**Thylakoid lumenal 15.0 kDa protein 2, chloroplastic (At5g52970) in Arabidopsis thaliana [Q9LVV5]**

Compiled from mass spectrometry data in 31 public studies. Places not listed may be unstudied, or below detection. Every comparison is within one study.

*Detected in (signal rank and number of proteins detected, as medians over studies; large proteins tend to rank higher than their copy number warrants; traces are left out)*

- seedling [rank 1500 of 5000 (9 studies, middle half 1300 to 2200)]
- leaf [rank 1200 of 2700 (10 studies, middle half 1100 to 1300)]
- whole plant [rank 1600 of 4600 (4 studies, 760 to 3100)]
- rosette [rank 1600 of 4600 (2 studies, 1500 to 1700)]
- shoot [rank 1600 of 4400 (3 studies, 860 to 1900)]
- leaf epidermis (Arabidopsis thaliana with Fusarium graminearum) [rank 1900 of 3600 (1 study)]

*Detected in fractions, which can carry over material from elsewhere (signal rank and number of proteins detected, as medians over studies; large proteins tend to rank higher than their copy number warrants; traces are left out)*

- shoot, thylakoids [rank 260 of 2600 (1 study)]

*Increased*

- 24 h white light vs 0 h (etiolated) [whole seedlings of Arabidopsis thaliana Col-0 grown 3 days in the dark]: 3.6x (n=3)
- 48 h white light vs 0 h (etiolated) [whole seedlings of Arabidopsis thaliana Col-0 grown 3 days in the dark]: 5.2x (n=3)
- 72 h white light vs 0 h (etiolated) [whole seedlings of Arabidopsis thaliana Col-0 grown 3 days in the dark]: 6.8x (n=3)
- 96 h white light vs 0 h (etiolated) [whole seedlings of Arabidopsis thaliana Col-0 grown 3 days in the dark]: 6.7x (n=3)

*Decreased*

- iron deficiency vs control [rosette leaves of hydroponically grown Arabidopsis thaliana Col-0 plants]: 1.9x (n=4)
- simultaneous copper and iron deficiency vs control [rosette leaves of hydroponically grown Arabidopsis thaliana Col-0 plants]: 1.6x (n=4)
- cold (5 °C, 7 days) at low light vs 20 °C at standard light, both with dexamethasone [leaves of hydroponically grown Arabidopsis thaliana plants carrying dexamethasone-inducible HvCKX2 (DEX:CKX)]: 3.4x
- cold (5 °C, 7 days) at low light vs 20 °C at standard light, both with dexamethasone [leaves of hydroponically grown Arabidopsis thaliana plants carrying dexamethasone-inducible Agrobacterium ipt (DEX:IPT)]: 2.7x
- pNHP1 line vs wild type [leaves of 28-day-old Arabidopsis thaliana plants]: 1.5x (n=3)
- pNHP2 line vs wild type [leaves of 28-day-old Arabidopsis thaliana plants]: 1.5x (n=3)
- gun1-101 clpc1 double mutant (20 days) vs wild type (11 days) [seedlings of Arabidopsis thaliana Col-0]: 2.2x (n=3)
- 150 mM NaCl for 2 days vs untreated, in Col-0 [seedlings of Arabidopsis thaliana Col-0]: 1.7x (n=3)
- var1-1 mutant vs wild type, under cold stress at 12 °C [whole Arabidopsis thaliana plants]: 6.1x (n=3)
- carbon starvation vs control with carbon [Arabidopsis thaliana Col-0 plants]: 1.7x (n=4)
- carbon starvation vs control with carbon, in atg5 knockout [Arabidopsis thaliana plants]: 7.6x (n=4)
- nitrogen starvation vs control with nitrogen, in atg5 knockout [Arabidopsis thaliana plants]: 1.9x (n=4)
- carbon starvation vs control with carbon, in atg7 knockout [Arabidopsis thaliana plants]: 4.2x (n=4); this study has 3 more such comparisons